Cupriavidus metallidurans thiC – Phosphomethylpyrimidine synthase [Q1LS28]

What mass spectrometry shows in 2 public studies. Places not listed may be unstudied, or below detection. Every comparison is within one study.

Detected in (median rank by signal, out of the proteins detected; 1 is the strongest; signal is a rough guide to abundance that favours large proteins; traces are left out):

cultured cells: #230 of 1900 (2 studies, 94 to 360)

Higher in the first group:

copper (24 h) vs untreated — Cupriavidus metallidurans CH34 cells in mineral water — 9.7× (n=3)
copper (5 days) vs untreated — Cupriavidus metallidurans CH34 cells in mineral water — 8.2× (n=3)
copper ions (2 days) vs untreated — Cupriavidus metallidurans CH34 cells in mineral water — 33× (n=3)
copper ions (3 days) vs untreated — Cupriavidus metallidurans CH34 cells in mineral water — 46× (n=3)
copper ions (4 days) vs untreated — Cupriavidus metallidurans CH34 cells in mineral water — quantified only in Cu 4 d (n=3)